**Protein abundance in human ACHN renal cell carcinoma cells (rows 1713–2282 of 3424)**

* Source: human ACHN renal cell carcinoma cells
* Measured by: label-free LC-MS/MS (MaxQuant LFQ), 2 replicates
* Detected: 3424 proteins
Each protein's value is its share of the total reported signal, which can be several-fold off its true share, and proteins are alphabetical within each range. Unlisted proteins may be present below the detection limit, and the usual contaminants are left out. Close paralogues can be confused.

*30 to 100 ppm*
ATP-binding cassette sub-family D member 3 (ABCD3); Acylglycerol kinase, mitochondrial (AGK); Agrin (AGRN); AH receptor-interacting protein (AIP); AP-3 complex subunit delta-1 (AP3D1); Amyloid beta precursor like protein 2 (APLP2); Apolipoprotein L2 (APOL2); Damage-control phosphatase ARMT1 (ARMT1); V-type proton ATPase subunit d 1 (ATP6V0D1); Apoptosis regulator BAX (BAX); Tyrosine-protein kinase BAZ1B (BAZ1B); Breast cancer anti-estrogen resistance protein 1 (BCAR1); Protein bicaudal C homolog 1 (BICC1); Adenylyl cyclase-associated protein 2 (CAP2); Histone-arginine methyltransferase CARM1 (CARM1); Caspase-3 (CASP3); Coiled-coil domain-containing protein 124 (CCDC124); CCAAT/enhancer-binding protein zeta (CEBPZ); Coiled-coil-helix-coiled-coil-helix domain-containing protein 5 (CHCHD5); Calcium homeostasis endoplasmic reticulum protein (CHERP); Chromatin target of PRMT1 protein (CHTOP); Cytosolic iron-sulfur assembly component 2B (CIAO2B); ATP-dependent clpX-like chaperone, mitochondrial (CLPX); N-acylneuraminate cytidylyltransferase (CMAS); COP9 signalosome complex subunit 5 (COPS5); COP9 signalosome complex subunit 8 (COPS8).
Cytochrome c oxidase subunit 7A2, mitochondrial (COX7A2); C-terminal-binding protein 1 (CTBP1); DDB1- and CUL4-associated factor 13 (DCAF13); Dynactin subunit 3 (DCTN3); Dynein axonemal assembly factor 5 (DNAAF5); Cytoplasmic dynein 1 light intermediate chain 2 (DYNC1LI2); 3-beta-hydroxysteroid-Delta(8),Delta(7)-isomerase (EBP); Ethylmalonyl-CoA decarboxylase (ECHDC1); Exosome complex component RRP42 (EXOSC7); Protein NOXP20 (FAM114A1); Protein FAM3C (FAM3C); Fibroblast growth factor 2 (FGF2); Guanidinoacetate N-methyltransferase (GAMT); GRB10-interacting GYF protein 2 (GIGYF2); G patch domain-containing protein 4 (GPATCH4); Retinoic acid-induced protein 3 (GPRC5A); Non-histone chromosomal protein HMG-17 (HMGN2/HMGN3); Hydroxysteroid dehydrogenase-like protein 2 (HSDL2); Alpha-internexin (INA); Importin subunit alpha-5 (KPNA1); Importin subunit alpha-4 (KPNA3); Leucyl-cystinyl aminopeptidase (LNPEP); Lipopolysaccharide-responsive and beige-like anchor protein (LRBA); Protein LSM12 (LSM12); Leucine zipper protein 1 (LUZP1); Cell growth-regulating nucleolar protein (LYAR).
Mitogen-activated protein kinase 3 (MAPK3/MAPK4/MAPK6); Cell surface glycoprotein MUC18 (MCAM); Helicase MOV-10 (MOV10); Myosin phosphatase Rho-interacting protein (MPRIP); Small ribosomal subunit protein mS27 (MRPS27); Metaxin-2 (MTX2); Matrix-remodeling-associated protein 7 (MXRA7); Unconventional myosin-Ie (MYO1E/MYO1F); NADH dehydrogenase [ubiquinone] flavoprotein 1, mitochondrial (NDUFV1); NADH dehydrogenase [ubiquinone] flavoprotein 2, mitochondrial (NDUFV2); Neudesin (NENF); H/ACA ribonucleoprotein complex subunit 2 (NHP2); MKI67 FHA domain-interacting nucleolar phosphoprotein (NIFK); Normal mucosa of esophagus-specific gene 1 protein (NMES1); NAD(P) transhydrogenase, mitochondrial (NNT); Nucleolar protein 11 (NOL11); Neuroplastin (NPTN); GTPase NRas (NRAS); Nuclear receptor-binding protein (NRBP1); Nuclear pore complex protein Nup107 (NUP107); Nucleoporin Nup43 (NUP43); Nucleoporin p54 (NUP54); Protein O-GlcNAcase (OGA); Prolyl 3-hydroxylase OGFOD1 (OGFOD1); Dynamin-like GTPase OPA1, mitochondrial (OPA1); Partitioning defective 3 homolog (PARD3).
Paired box protein Pax-8 (PAX8/PAX5); Protein PBDC1 (PBDC1); Choline-phosphate cytidylyltransferase A (PCYT1A/PCYT1B); Sister chromatid cohesion protein PDS5 homolog A (PDS5A); Retrotransposon-derived protein PEG10 (PEG10); Prefoldin subunit 4 (PFDN4); ATP-dependent 6-phosphofructokinase, liver type (PFKL); Phosphatidylinositol-binding clathrin assembly protein (PICALM); Putative phospholipase B-like 2 (PLBD2); Pleckstrin (PLEK); DNA-directed RNA polymerase II subunit RPB1 (POLR2A); Protein phosphatase 3 catalytic subunit alpha (PPP3CA/PPP3CC); Serine/threonine-protein phosphatase 4 catalytic subunit (PPP4C); Palmitoyl-protein thioesterase 1 (PPT1); cAMP-dependent protein kinase type II-alpha regulatory subunit (PRKAR2A); PSME3-interacting protein (PSME3IP1); Prostaglandin reductase 1 (PTGR1); Serine/threonine-protein phosphatase 2A activator (PTPA); Tyrosine-protein phosphatase non-receptor type 14 (PTPN14); Pituitary tumor-transforming gene 1 protein-interacting protein (PTTG1IP); KH domain-containing RNA-binding protein QKI (QKI); Ras-related protein Rab-34 (RAB34); Rab3 GTPase-activating protein non-catalytic subunit (RAB3GAP2); Splicing factor 45 (RBM17); Raftlin (RFTN1); Regulator of G-protein signaling 10 (RGS10).
E3 ubiquitin-protein ligase BRE1A (RNF20); Regulation of nuclear pre-mRNA domain-containing protein 1B (RPRD1B); Ras suppressor protein 1 (RSU1); Sorting and assembly machinery component 50 homolog (SAMM50); U4/U6.U5 tri-snRNP-associated protein 1 (SART1); Sec1 family domain-containing protein 1 (SCFD1); Protein SCO1 homolog, mitochondrial (SCO1); Splicing factor 3A subunit 2 (SF3A2); Tyrosine-protein phosphatase non-receptor type substrate 1 (SIRPA/SIRPB1/SIRPG); Neutral amino acid transporter B(0) (SLC1A5); Kanadaptin (SLC4A1AP); SWI/SNF complex subunit SMARCC2 (SMARCC2); Alpha-synuclein (SNCA/SNCB); SNW domain-containing protein 1 (SNW1); Osteopontin (SPP1); Serine palmitoyltransferase 1 (SPTLC1); Metalloreductase STEAP3 (STEAP3); Synaptophysin-like protein 1 (SYPL1); Transforming acidic coiled-coil-containing protein 3 (TACC3); TBC1 domain family member 2A (TBC1D2); Tubulin-specific chaperone D (TBCD); Alpha-globin transcription factor CP2 (TFCP2); Mitochondrial import inner membrane translocase subunit TIM44 (TIMM44); Mitochondrial import inner membrane translocase subunit TIM50 (TIMM50); Transmembrane 9 superfamily member 4 (TM9SF4); Transmembrane protein 43 (TMEM43).
Targeting protein for Xklp2 (TPX2); Transformer-2 protein homolog alpha (TRA2A); Ubiquitin-conjugating enzyme E2 T (UBE2T); Ubiquitin-conjugating enzyme E2 Z (UBE2Z); UBX domain-containing protein 1 (UBXN1); U3 small nucleolar RNA-associated protein 15 homolog (UTP15); U3 small nucleolar RNA-associated protein 4 homolog (UTP4); WD repeat-containing protein 18 (WDR18); Exportin-7 (XPO7); YLP motif-containing protein 1 (YLPM1); Zinc finger CCCH-type antiviral protein 1-like (ZC3HAV1L).

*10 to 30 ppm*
Acetoacetyl-CoA synthetase (AACS); Alanyl-tRNA editing protein Aarsd1 (AARSD1); L-aminoadipate-semialdehyde dehydrogenase-phosphopantetheinyl transferase (AASDHPPT); Active breakpoint cluster region-related protein (ABR); 3-ketoacyl-CoA thiolase, peroxisomal (ACAA1); Short-chain specific acyl-CoA dehydrogenase, mitochondrial (ACADS); Acyl-coenzyme A thioesterase 1 (ACOT1/ACOT2); Acyl-coenzyme A thioesterase 13 (ACOT13); Beta-centractin (ACTR1B); Adipose-secreted signaling protein (ADISSP); ADP-dependent glucokinase (ADPGK); Mitochondrial inner membrane m-AAA protease component AFG3L2 (AFG3L2); GTP:AMP phosphotransferase AK3, mitochondrial (AK3); Fructose-bisphosphate aldolase C (ALDOC); AMP deaminase 2 (AMPD2); Anoctamin-6 (ANO6); AP-1 complex subunit sigma-1A (AP1S1); AP-2 complex subunit alpha-2 (AP2A2); ADP-ribosylation factor 5 (ARF5); ADP-ribosylation factor GTPase-activating protein 1 (ARFGAP1); ADP-ribosylation factor GTPase-activating protein 3 (ARFGAP3); Brefeldin A-inhibited guanine nucleotide-exchange protein 1 (ARFGEF1); Rho GTPase-activating protein 17 (ARHGAP17); Rho GTPase-activating protein 29 (ARHGAP29); PRA1 family protein 3 (ARL6IP5); Actin-related protein 2/3 complex subunit 1A (ARPC1A); Activating signal cointegrator 1 complex subunit 3 (ASCC3).
Aspartyl/asparaginyl beta-hydroxylase (ASPH); Outer mitochondrial transmembrane helix translocase (ATAD1); Ubiquitin-like-conjugating enzyme ATG3 (ATG3); ATP synthase subunit epsilon-like protein, mitochondrial (ATP5F1EP2/ATP5F1E); ATP synthase F(0) complex subunit k, mitochondrial (ATP5MK); V-type proton ATPase subunit H (ATP6V1H); Branched-chain-amino-acid aminotransferase, mitochondrial (BCAT2); Dehydrogenase/reductase SDR family member 6 (BDH2); Biogenesis of lysosome-related organelles complex 1 subunit 2 (BLOC1S2); Lys-63-specific deubiquitinase BRCC36 (BRCC3); BRO1 domain-containing protein BROX (BROX); Ester hydrolase C11orf54 (C11orf54); Protein C10 (C12orf57); Cell adhesion molecule 1 (CADM1); Cysteine--tRNA ligase, cytoplasmic (CARS1); CD109 antigen (CD109); CD151 antigen (CD151); CD2 antigen cytoplasmic tail-binding protein 2 (CD2BP2); Tumor necrosis factor receptor superfamily member 5 (CD40); Translation initiation factor eIF2 assembly protein (CDC123); Cell division cycle protein 20 homolog (CDC20); Serine/threonine-protein kinase MRCK beta (CDC42BPB); Cyclin-dependent kinase 2 (CDK2); Cyclin-dependent kinase 5 (CDK5); Cyclin-dependent kinase 9 (CDK9); CDKN2A-interacting protein (CDKN2AIP); Centromere protein F (CENPF).
Centrosomal protein of 170 kDa (CEP170/CEP170P1); Cilia- and flagella-associated protein 20 (CFAP20); Protein cholesin (CHLSN); Charged multivesicular body protein 1a (CHMP1A); Charged multivesicular body protein 5 (CHMP5); CDGSH iron-sulfur domain-containing protein 2 (CISD2); CLIP-associating protein 1 (CLASP1); ATP-dependent Clp protease proteolytic subunit, mitochondrial (CLPP); Clathrin light chain B (CLTB); CCR4-NOT transcription complex subunit 2 (CNOT2); CCR4-NOT transcription complex subunit 9 (CNOT9); Cytochrome c oxidase assembly factor 6 homolog (COA6); Collagen alpha-1(IV) chain (COL4A1/COL4A5); Collagen alpha-2(IV) chain (COL4A2); Cleavage and polyadenylation specificity factor subunit 1 (CPSF1); Cleavage and polyadenylation specificity factor subunit 7 (CPSF7); Casein kinase I isoform alpha (CSNK1A1/CSNK1A1L); Cleavage stimulation factor subunit 2 (CSTF2); Cleavage stimulation factor subunit 2 tau variant (CSTF2T); Beta-catenin-like protein 1 (CTNNBL1); CWF19-like protein 1 (CWF19L1); Cytochrome b-245 light chain (CYBA); Lanosterol 14-alpha demethylase (CYP51A1); Dolichyl-diphosphooligosaccharide--protein glycosyltransferase subunit DAD1 (DAD1); Aspartate--tRNA ligase, mitochondrial (DARS2); Discoidin, CUB and LCCL domain-containing protein 2 (DCBLD2); Deoxycytidine kinase (DCK).
Dynactin subunit 4 (DCTN4); Probable ATP-dependent RNA helicase DDX20 (DDX20); Probable ATP-dependent RNA helicase DDX52 (DDX52); Probable ATP-dependent RNA helicase DDX56 (DDX56); Pre-mRNA-splicing factor ATP-dependent RNA helicase DHX16 (DHX16); Disco-interacting protein 2 homolog B (DIP2B); DnaJ homolog subfamily A member 3, mitochondrial (DNAJA3); DnaJ homolog subfamily B member 4 (DNAJB4); DnaJ homolog subfamily B member 6 (DNAJB6/DNAJB3/DNAJB8/…); DnaJ homolog subfamily C member 10 (DNAJC10); DnaJ homolog subfamily C member 13 (DNAJC13); DnaJ homolog subfamily C member 3 (DNAJC3); Deoxynucleotidyltransferase terminal-interacting protein 2 (DNTTIP2); Deoxyhypusine hydroxylase (DOHH); Dolichol-phosphate mannosyltransferase subunit 1 (DPM1); D-aminoacyl-tRNA deacylase 1 (DTD1); Dual specificity protein phosphatase 12 (DUSP12); Dual specificity protein phosphatase 23 (DUSP23); Dynein light chain 2, cytoplasmic (DYNLL2); Dysferlin (DYSF); EGF-like repeat and discoidin I-like domain-containing protein 3 (EDIL3); EH domain-containing protein 2 (EHD2); Very long chain fatty acid elongase 5 (ELOVL5); ER membrane protein complex subunit 1 (EMC1); ER membrane protein complex subunit 8 (EMC8); Enolase-phosphatase E1 (ENOPH1); Alpha-endosulfine (ENSA).
Mammalian ependymin-related protein 1 (EPDR1); Epoxide hydrolase 1 (EPHX1); Endoplasmic reticulum-Golgi intermediate compartment protein 1 (ERGIC1); Extended synaptotagmin-2 (ESYT2); Exosome complex component CSL4 (EXOSC1); Exosome complex component RRP4 (EXOSC2); Exosome complex component RRP41 (EXOSC4); Exosome complex component RRP46 (EXOSC5); Exosome complex component MTR3 (EXOSC6); Exosome complex component RRP43 (EXOSC8); FAS-associated factor 2 (FAF2); Oxaloacetate tautomerase FAHD2A, mitochondrial (FAHD2A/FAHD2B); Ferrochelatase, mitochondrial (FECH); FH1/FH2 domain-containing protein 1 (FHOD1); Pre-mRNA 3'-end-processing factor FIP1 (FIP1L1); Mitochondrial fission 1 protein (FIS1); Peptidyl-prolyl cis-trans isomerase FKBP11 (FKBP11); FK506-binding protein 15 (FKBP15); Forkhead box protein K1 (FOXK1); RNA-binding protein FXR2 (FXR2); GTPase-activating protein and VPS9 domain-containing protein 1 (GAPVD1); Transcriptional repressor p66-beta (GATAD2B); Lysosomal acid glucosylceramidase (GBA1); Guanylate-binding protein 1 (GBP1/GBP3); Grancalcin (GCA); Rab GDP dissociation inhibitor alpha (GDI1); Gem-associated protein 4 (GEMIN4).
Golgi to ER traffic protein 4 homolog (GET4); ARF GTPase-activating protein GIT1 (GIT1); Beta-galactosidase (GLB1); GMP reductase 2 (GMPR2); Guanine nucleotide-binding protein subunit alpha-11 (GNA11/GNAQ/GNA14); Glycogen synthase kinase-3 beta (GSK3B); General transcription factor IIF subunit 1 (GTF2F1); General transcription factor 3C polypeptide 1 (GTF3C1); Guanylate kinase (GUK1); Histone H1.10 (H1-10); HBS1-like protein (HBS1L); 5'-deoxynucleotidase HDDC2 (HDDC2); Hepatoma-derived growth factor-related protein 2 (HDGFL2); E3 ubiquitin-protein ligase HECTD1 (HECTD1); Lymphoid-specific helicase (HELLS); Porphobilinogen deaminase (HMBS); High mobility group protein B3 (HMGB3); Non-histone chromosomal protein HMG-14 (HMGN1); High mobility group nucleosome-binding domain-containing protein 5 (HMGN5); Heat shock 70 kDa protein 14 (HSPA14); Protein HTATIP2 (HTATIP2); Huntingtin-interacting protein K (HYPK); Isoamyl acetate-hydrolyzing esterase 1 homolog (IAH1); Isopentenyl-diphosphate Delta-isomerase 1 (IDI1/IDI2); Interferon-induced 35 kDa protein (IFI35); Immunoglobulin-binding protein 1 (IGBP1); Interleukin-18 (IL18).
Integrin-linked kinase-associated serine/threonine phosphatase 2C (ILKAP); 2-hydroxyacyl-CoA lyase 2 (ILVBL); Phosphatidylinositol 3,4,5-trisphosphate 5-phosphatase 2 (INPPL1); IST1 homolog (IST1); E3 ubiquitin-protein ligase Itchy homolog (ITCH/WWP1/WWP2); Integrin beta-3 (ITGB3); Inositol 1,4,5-trisphosphate-gated calcium channel ITPR3 (ITPR3/ITPR1); Tyrosine-protein kinase JAK1 (JAK1); Lysine-specific histone demethylase 1A (KDM1A); Kinesin-like protein KIF21A (KIF21A/KIF27/KIF7); Kinesin-like protein KIF23 (KIF23); Kinesin-like protein KIF2A (KIF2A); Kinesin-like protein KIF2C (KIF2C); KIF-binding protein (KIFBP); Kin of IRRE-like protein 1 (KIRREL1); Importin subunit alpha-7 (KPNA6/KPNA5); KRR1 small subunit processome component homolog (KRR1); Ragulator complex protein LAMTOR2 (LAMTOR2); Ragulator complex protein LAMTOR3 (LAMTOR3); Ribosomal biogenesis protein LAS1L (LAS1L); Low-density lipoprotein receptor (LDLR); Lysyl oxidase homolog 2 (LOXL2); Leupaxin (LPXN); Acyl-protein thioesterase 2 (LYPLA2); Mucosa-associated lymphoid tissue lymphoma translocation protein 1 (MALT1); Dual specificity mitogen-activated protein kinase kinase 2 (MAP2K2); Dual specificity mitogen-activated protein kinase kinase 3 (MAP2K3).
Mitogen-activated protein kinase kinase kinase kinase 4 (MAP4K4); Mitogen-activated protein kinase 14 (MAPK14); Membrane-bound acylglycerophosphatidylinositol O-acyltransferase MBOAT7 (MBOAT7); Multiple coagulation factor deficiency protein 2 (MCFD2); Calcium uniporter protein, mitochondrial (MCU); Hepatocyte growth factor receptor (MET); Microfibrillar-associated protein 1 (MFAP1); Monoglyceride lipase (MGLL); Methylated-DNA--protein-cysteine methyltransferase (MGMT); Mitochondrial intermediate peptidase (MIPEP); Protein MIX23 (MIX23); Proliferation marker protein Ki-67 (MKI67); Myeloid leukemia factor 2 (MLF2); Mixed lineage kinase domain-like protein (MLKL); Methylmalonyl-CoA mutase, mitochondrial (MMUT); Mannose-P-dolichol utilization defect 1 protein (MPDU1); U3 small nucleolar ribonucleoprotein protein MPP10 (MPHOSPH10); Myelin protein zero-like protein 1 (MPZL1); Large ribosomal subunit protein uL11m (MRPL11); Large ribosomal subunit protein uL13m (MRPL13); Large ribosomal subunit protein uL14m (MRPL14); Large ribosomal subunit protein bL19m (MRPL19); Large ribosomal subunit protein uL3m (MRPL3); Large ribosomal subunit protein mL37 (MRPL37); Large ribosomal subunit protein mL39 (MRPL39); Large ribosomal subunit protein uL4m (MRPL4); Large ribosomal subunit protein mL45 (MRPL45).
Large ribosomal subunit protein mL46 (MRPL46); Large ribosomal subunit protein mL53 (MRPL53); Small ribosomal subunit protein uS2m (MRPS2); Small ribosomal subunit protein mS34 (MRPS34); Small ribosomal subunit protein uS9m (MRPS9); ATP synthase F(0) complex subunit 8 (MT-ATP8); Metaxin-1 (MTX1); c-Myc-binding protein (MYCBP); Unconventional myosin-XVIIIa (MYO18A); N-alpha-acetyltransferase 25, NatB auxiliary subunit (NAA25); Gamma-soluble NSF attachment protein (NAPG); Nuclear cap-binding protein subunit 1 (NCBP1); BOS complex subunit NCLN (NCLN); NADH dehydrogenase [ubiquinone] 1 alpha subcomplex subunit 10, mitochondrial (NDUFA10); NADH dehydrogenase [ubiquinone] 1 alpha subcomplex subunit 8 (NDUFA8); NADH dehydrogenase [ubiquinone] 1 alpha subcomplex subunit 9, mitochondrial (NDUFA9); NADH dehydrogenase [ubiquinone] 1 beta subcomplex subunit 9 (NDUFB9); NADH dehydrogenase [ubiquinone] iron-sulfur protein 2, mitochondrial (NDUFS2); NADH dehydrogenase [ubiquinone] iron-sulfur protein 6, mitochondrial (NDUFS6); Adaptin ear-binding coat-associated protein 2 (NECAP2); Nuclear factor NF-kappa-B p105 subunit (NFKB1); NIF3-like protein 1 (NIF3L1); Deaminated glutathione amidase (NIT1); Neurolysin, mitochondrial (NLN); Nucleolar complex protein 3 homolog (NOC3L); Nucleolar complex protein 4 homolog (NOC4L); U3 small nucleolar RNA-associated protein NOL7 (NOL7).
Polynucleotide 5'-hydroxyl-kinase NOL9 (NOL9); Nucleolar protein 14 (NOP14); Ribosome biogenesis protein NOP53 (NOP53); Ribosome biogenesis protein NSA2 homolog (NSA2); 28S rRNA (cytosine-C(5))-methyltransferase (NSUN5/NSUN5P2/NSUN5P1); 5'(3')-deoxyribonucleotidase, cytosolic type (NT5C); Cytosolic purine 5'-nucleotidase (NT5C2); 5'-nucleotidase (NT5E); Cytosolic Fe-S cluster assembly factor NUBP2 (NUBP2); Nucleobindin-2 (NUCB2); Nuclear ubiquitous casein and cyclin-dependent kinase substrate 1 (NUCKS1); NudC domain-containing protein 2 (NUDCD2); Oxidized purine nucleoside triphosphate hydrolase (NUDT1); Nuclear pore complex protein Nup160 (NUP160); Nucleoporin NUP188 (NUP188); Nuclear pore membrane glycoprotein 210 (NUP210); Nucleoporin NUP35 (NUP35); Nuclear pore glycoprotein p62 (NUP62); Nuclear pore complex protein Nup88 (NUP88); Nuclear RNA export factor 1 (NXF1); 2'-5'-oligoadenylate synthase 3 (OAS3); UDP-N-acetylglucosamine--peptide N-acetylglucosaminyltransferase 110 kDa subunit (OGT); Oxysterol-binding protein 1 (OSBP/OSBP2); Oxysterol-binding protein-related protein 9 (OSBPL9); Serine/threonine-protein kinase OSR1 (OXSR1); Prolyl 3-hydroxylase 1 (P3H1); Protein PALS2 (PALS2).
Poly(A) polymerase alpha (PAPOLA/PAPOLB/PAPOLG); Partitioning defective 6 homolog beta (PARD6B); PCNA-associated factor (PCLAF); Pericentriolar material 1 protein (PCM1); Phosducin-like protein 3 (PDCL3); 2',5'-phosphodiesterase 12 (PDE12); Pyruvate dehydrogenase phosphatase regulatory subunit, mitochondrial (PDPR); Pyridoxal-dependent decarboxylase domain-containing protein 1 (PDXDC1/PDXDC2P); Protein pelota homolog (PELO); Phosphoacetylglucosamine mutase (PGM3); Pleckstrin homology-like domain family B member 1 (PHLDB1); PIH1 domain-containing protein 1 (PIH1D1); Phosphatidylinositol transfer protein alpha isoform (PITPNA); Procollagen-lysine,2-oxoglutarate 5-dioxygenase 1 (PLOD1); Procollagen-lysine,2-oxoglutarate 5-dioxygenase 2 (PLOD2); Pyridoxal phosphate homeostasis protein (PLPBP); Pleiotropic regulator 1 (PLRG1); Phosphomevalonate kinase (PMVK); RNA-binding protein PNO1 (PNO1); Protein O-glucosyltransferase 3 (POGLUT3); DNA polymerase delta subunit 2 (POLD2); Polymerase delta-interacting protein 3 (POLDIP3); DNA-directed RNA polymerase I subunit RPA1 (POLR1A); DNA-directed RNA polymerase II subunit RPB3 (POLR2C); Peptidyl-prolyl cis-trans isomerase G (PPIG); Peptidyl-prolyl cis-trans isomerase-like 3 (PPIL3); Protein phosphatase 1H (PPM1H).
Protein phosphatase inhibitor 2 (PPP1R2/PPP1R2B); Nuclear inhibitor of protein phosphatase 1 (PPP1R8); Calcineurin subunit B type 1 (PPP3R1); Serine/threonine-protein phosphatase 6 catalytic subunit (PPP6C); Prolyl endopeptidase (PREP); Endothelial protein C receptor (PROCR); Phosphoribosyl pyrophosphate synthase-associated protein 1 (PRPSAP1); Phosphoribosyl pyrophosphate synthase-associated protein 2 (PRPSAP2); Proteasome subunit beta type-10 (PSMB10); Proteasome assembly chaperone 1 (PSMG1); Proteasome assembly chaperone 2 (PSMG2); Focal adhesion kinase 1 (PTK2/PTK2B); Protein tyrosine phosphatase type IVA 2 (PTP4A2); Tyrosine-protein phosphatase non-receptor type 12 (PTPN12); Tyrosine-protein phosphatase non-receptor type 23 (PTPN23); Pumilio homolog 1 (PUM1); Pseudouridylate synthase 1 homolog (PUS1); Periodic tryptophan protein 2 homolog (PWP2); Queuosine 5'-phosphate N-glycosylase/hydrolase (QNG1); Ras-related protein Rab-1A (RAB1A); Ras-related protein Rab-3B (RAB3B); UV excision repair protein RAD23 homolog A (RAD23A); Ankycorbin (RAI14); Ran-binding protein 3 (RANBP3); Probable RNA-binding protein 19 (RBM19); Pre-mRNA-splicing factor RBM22 (RBM22); RNA-binding protein 28 (RBM28).
RNA-binding protein 47 (RBM47/RBM46); RNA-binding motif, single-stranded-interacting protein 1 (RBMS1/RBMS3); Transcription factor p65 (RELA); Replication factor C subunit 2 (RFC2); Replication factor C subunit 3 (RFC3); Replication factor C subunit 4 (RFC4); Ras and Rab interactor 1 (RIN1); E3 ubiquitin-protein ligase RING2 (RNF2); mRNA cap guanine-N(7) methyltransferase (RNMT); Ribulose-phosphate 3-epimerase (RPE/RPEL1); Ribosome production factor 2 homolog (RPF2); Ribosomal protein uL30-like (RPL7L1); Ras-related protein R-Ras2 (RRAS2); Ribosomal RNA-processing protein 7 homolog A (RRP7A); U3 small nucleolar RNA-interacting protein 2 (RRP9); Ribosome biogenesis regulatory protein homolog (RRS1); RNA polymerase-associated protein RTF1 homolog (RTF1); Replication termination factor 2 (RTF2); Reticulon-3 (RTN3); Deoxynucleoside triphosphate triphosphohydrolase SAMHD1 (SAMHD1); Histone deacetylase complex subunit SAP18 (SAP18); SAP30-binding protein (SAP30BP); Serine--tRNA ligase, mitochondrial (SARS2); Saccharopine dehydrogenase-like oxidoreductase (SCCPDH); Scinderin (SCIN); Protein scribble homolog (SCRIB); Secernin-2 (SCRN2).
Stromal cell-derived factor 2-like protein 1 (SDF2L1); Signal peptidase complex catalytic subunit SEC11A (SEC11A); Protein transport protein Sec16A (SEC16A); Protein transport protein Sec61 subunit beta (SEC61B); Nucleoporin SEH1 (SEH1L); Semaphorin-3C (SEMA3C); Adapter SH3BGRL (SH3BGRL); Mitochondrial dicarboxylate carrier (SLC25A10); Mitochondrial adenyl nucleotide antiporter SLC25A24 (SLC25A24); Adenosine 3'-phospho 5'-phosphosulfate transporter 1 (SLC35B2); SAFB-like transcription modulator (SLTM); Mothers against decapentaplegic homolog 3 (SMAD3/SMAD9); SWI/SNF-related matrix-associated actin-dependent regulator of chromatin subfamily E member 1 (SMARCE1); Protein-lysine N-trimethyltransferase SMYD5 (SMYD5); Sorting nexin-12 (SNX12); Sorting nexin-27 (SNX27); Sorting nexin-5 (SNX5); Sorting nexin-8 (SNX8); Sorting nexin-9 (SNX9); Signal peptidase complex subunit 2 (SPCS2); Serine palmitoyltransferase 2 (SPTLC2); Signal recognition particle subunit SRP54 (SRP54); Signal recognition particle receptor subunit alpha (SRPRA); Serine/arginine-rich splicing factor 10 (SRSF10/SRSF12); Cohesin subunit SA-2 (STAG2/STAG3/STAG1); Signal transducing adapter molecule 1 (STAM); Serine/threonine-protein kinase 26 (STK26/STK25).
Dolichyl-diphosphooligosaccharide--protein glycosyltransferase subunit STT3B (STT3B); Syntaxin-4 (STX4); Syntaxin-binding protein 3 (STXBP3); Succinate--CoA ligase [ADP-forming] subunit beta, mitochondrial (SUCLA2); Inactive C-alpha-formylglycine-generating enzyme 2 (SUMF2); Synapse-associated protein 1 (SYAP1); Synaptopodin (SYNPO); Serine/threonine-protein kinase TBK1 (TBK1); Transducin beta-like protein 2 (TBL2); Tubulointerstitial nephritis antigen-like (TINAGL1); TIP41-like protein (TIPRL); Transmembrane emp24 domain-containing protein 2 (TMED2); Transmembrane emp24 domain-containing protein 4 (TMED4); Putative divalent cation/proton antiporter TMEM165 (TMEM165); Transmembrane protein 214 (TMEM214); Transmembrane protein 33 (TMEM33); Tumor necrosis factor receptor superfamily member 10B (TNFRSF10B); Tumor protein D53 (TPD52L1); Translocating chain-associated membrane protein 1 (TRAM1); E3 ubiquitin-protein ligase TRIM47 (TRIM47); Cdc42-interacting protein 4 (TRIP10); E3 ubiquitin-protein ligase TRIP12 (TRIP12); Telomerase RNA component interacting RNase (TRIR); Pseudouridylate synthase TRUB1 (TRUB1); Tumor susceptibility gene 101 protein (TSG101); Thioredoxin, mitochondrial (TXN2); Ubiquitin-like modifier-activating enzyme 5 (UBA5).
Ubiquitin-conjugating enzyme E2 H (UBE2H); (E3-independent) E2 ubiquitin-conjugating enzyme (UBE2O); Ubiquitin-conjugating enzyme E2 variant 2 (UBE2V2); Ubiquitin-protein ligase E3C (UBE3C); Ubiquilin-4 (UBQLN4); Ubiquitin-fold modifier 1 (UFM1); E3 ubiquitin-protein ligase UHRF1 (UHRF1); Uridine phosphorylase 1 (UPP1); Cytochrome b-c1 complex subunit 9 (UQCR10); Uroporphyrinogen decarboxylase (UROD); Ubiquitin carboxyl-terminal hydrolase 47 (USP47); U3 small nucleolar RNA-associated protein 18 homolog (UTP18); Vesicle-associated membrane protein 7 (VAMP7); Vacuolar protein sorting-associated protein 28 homolog (VPS28); Vacuolar protein sorting-associated protein 4A (VPS4A/FIGNL1); Serine/threonine-protein kinase VRK1 (VRK1); Actin-binding protein WASF2 (WASF2); WD repeat-containing protein 3 (WDR3); Protein KIBRA (WWC1); Tyrosine--tRNA ligase, mitochondrial (YARS2); Zinc finger CCCH domain-containing protein 14 (ZC3H14); Zinc finger CCHC domain-containing protein 8 (ZCCHC8); Protein ZNRD2 (ZNRD2); Zinc finger Ran-binding domain-containing protein 2 (ZRANB2).